**AFG3 like matrix AAA peptidase subunit 2, isoform A (Afg3l2) in Drosophila melanogaster [Q8T4G5]**

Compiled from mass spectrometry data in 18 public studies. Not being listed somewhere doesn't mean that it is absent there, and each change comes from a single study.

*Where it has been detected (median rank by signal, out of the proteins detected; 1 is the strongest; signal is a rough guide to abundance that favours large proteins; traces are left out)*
- flight muscle	#160 of 2200 (1 study)
- testis	#690 of 5700 (1 study)
- embryo	#470 of 1600 (1 study)
- female reproductive tract	#560 of 1700 (1 study)
- male accessory gland	#540 of 1500 (1 study)
- head	#1000 of 5100 (2 studies, 940 to 1100)
- whole body	#990 of 4300 (2 studies, 990 to 1000)
- prepupa	#1400 of 6900 (1 study)
- larva	#1300 of 5100 (2 studies)
- midgut	#1000 of 2400 (1 study)

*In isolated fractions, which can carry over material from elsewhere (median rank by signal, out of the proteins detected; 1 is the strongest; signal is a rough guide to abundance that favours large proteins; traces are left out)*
- Kc167 cells, nucleus	#160 of 3600 (1 study)
- L2-4 cells, final pellet	#460 of 3300 (1 study)
- L2-4 cells, membranes	#590 of 3900 (1 study)
- L2-4 cells, soluble nuclear extract	#600 of 3800 (1 study)
- brain, mitochondria	#560 of 2000 (1 study)
- L2-4 cells, chromatin	#760 of 3400 (1 study)

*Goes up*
- dissected guts of adult female Drosophila melanogaster | P. entomophila infection (16 h) vs uninfected | 1.9× (n=5)
- wing imaginal discs of third-instar larvae of Drosophila melanogaster | RpS3 heterozygous mutant vs wild type | 1.7× (n=3)

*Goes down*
- indirect flight muscles of adult Drosophila melanogaster | salm knockdown vs wild type | 2.6× (n=2)
- wing imaginal discs of third-instar larvae of Drosophila melanogaster | additional heterozygous Xrp1 M2-73 mutation vs RpS3 heterozygous mutant alone | 1.5× (n=3)

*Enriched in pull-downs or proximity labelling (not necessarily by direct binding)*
- co-immunoprecipitates from Drosophila melanogaster tissue | Sickie co-immunoprecipitation vs mCherry control | quantified only in Sickie pull-down (n=3)
- oligo-dT polyA+ RNA pull-downs from Drosophila S2 cells | formaldehyde crosslinked vs non-crosslinked | quantified only in FA (n=3)

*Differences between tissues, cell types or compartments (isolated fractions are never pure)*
- Drosophila melanogaster | jump muscle vs flight muscle | 5.3× lower (n=2)